Title: Pseudomonas putida MOSC domain-containing protein (PP_2129) [Q88L08]

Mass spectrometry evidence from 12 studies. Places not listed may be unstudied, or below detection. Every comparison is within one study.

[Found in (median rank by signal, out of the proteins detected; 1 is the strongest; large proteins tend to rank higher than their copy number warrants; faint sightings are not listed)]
- cultured cells  no. 1000 of 2000 (12 studies, middle half 970 to 1100)

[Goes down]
- engineered Pseudomonas putida KT2440 strain 2162 cells | gacA deletion vs parent strain | 8.9x (n=4)
- cells of engineered Pseudomonas putida KT2440 strains | evolved strain LSM1 vs parental strain JE3692, both in glucose minimal medium | 1.8x (n=4)
- Pseudomonas putida KT2440 CRISPRi strains engineered for isoprenol production | CRISPRi PP_0812+PP_0813+PP_0814 vs control strain | 1.5x (n=3)